PE 24:0_20:4

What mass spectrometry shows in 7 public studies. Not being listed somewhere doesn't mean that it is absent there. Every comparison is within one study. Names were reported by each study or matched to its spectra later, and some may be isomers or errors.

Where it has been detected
MIA PaCa-2 cells (Homo sapiens) — 2 studies
ear skin (Mus musculus) — 2 studies
whole body (Haemonchus contortus) — 1 study
HEK293 cells (Homo sapiens) — 1 study
A549 cells (Homo sapiens) — 1 study
A549 cells (Homo sapiens with Rickettsia parkeri) — 1 study
brown adipose tissue (Mus musculus) — 1 study
kidney (Mus musculus) — 1 study
small intestine (Mus musculus) — 1 study
liver (Mus musculus) — 1 study

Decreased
Fads2 knockout vs wild type, in brown adipose tissue of 8-10 week old male C57BL/6J mice: 2.2× (n=3)
Fads2 knockout vs wild type, in ear skin of 8-10 week old male C57BL/6J mice: 4.3× (n=3)
Spade vs wild type at 10 weeks, in ear skin of mice at 10 weeks of age: 2.7× (n=3)
Fads2 knockout vs wild type, in kidney of 8-10 week old male C57BL/6J mice: 2.3× (n=3)